## Protein MEMO1 (At2g25280), Arabidopsis thaliana [AT2G25280]

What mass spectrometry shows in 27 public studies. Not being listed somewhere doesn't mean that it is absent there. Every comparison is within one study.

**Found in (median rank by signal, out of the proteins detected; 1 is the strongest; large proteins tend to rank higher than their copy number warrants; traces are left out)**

- seed | #1000 of 4600 (2 studies, 700 to 1400)
- whole plant | #1800 of 4900 (3 studies, 1600 to 2300)
- root | #2200 of 6600 (5 studies, 1500 to 4300)
- dry seed | #1700 of 2800 (1 study)
- cell suspension culture | #2300 of 4800 (1 study)
- seedling | #2400 of 5000 (9 studies, middle half 1500 to 2600)
- leaf | #2000 of 3200 (2 studies, 1500 to 2500)
- shoot | #2900 of 6000 (3 studies, 2200 to 3200)
- cultured cells | #3000 of 5100 (2 studies, 1500 to 4600)

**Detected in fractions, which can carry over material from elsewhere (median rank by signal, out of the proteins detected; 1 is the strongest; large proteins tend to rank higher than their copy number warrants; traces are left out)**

- hypocotyl, cytosol | #690 of 2900 (1 study)
- seed, monosomes | #1400 of 5900 (1 study)
- cell suspension culture, soluble fraction | #1600 of 6000 (1 study)
- seed, polysomes | #1800 of 6400 (1 study)

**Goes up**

- Cvi-0 vs Col-0, imbibed seeds, monosomal fraction [seeds of Arabidopsis thaliana accession Cvi-0 vs seeds of Arabidopsis thaliana accession Col-0]: 2.7x (n=3)